Title: Ig-like domain-containing protein (A0A9L0RUW3), Equus caballus

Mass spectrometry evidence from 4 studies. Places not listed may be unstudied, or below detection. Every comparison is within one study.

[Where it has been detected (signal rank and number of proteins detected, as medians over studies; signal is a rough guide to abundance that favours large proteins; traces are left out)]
• blood plasma: rank 29 of 91 (1 study)
• synovial fluid: rank 170 of 420 (2 studies, 52 to 290)
• endometrium: rank 910 of 2000 (1 study)